## Rhodotorula toruloides RHTO_06183 – Proteophosphoglycan ppg4

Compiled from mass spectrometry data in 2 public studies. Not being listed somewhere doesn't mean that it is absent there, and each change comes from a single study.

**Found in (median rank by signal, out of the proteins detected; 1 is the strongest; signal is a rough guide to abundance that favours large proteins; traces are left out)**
- cultured cells	no. 1300 of 2600 (2 studies)

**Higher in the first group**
- Rhodotorula toruloides cells grown on xylose in batch bioreactors | 120 h stationary phase vs 48 h exponential phase | 2.5× (n=3)
- Rhodotorula toruloides cells grown on xylose in batch bioreactors | 168 h late stationary phase vs 48 h exponential phase | 4.2× (n=3)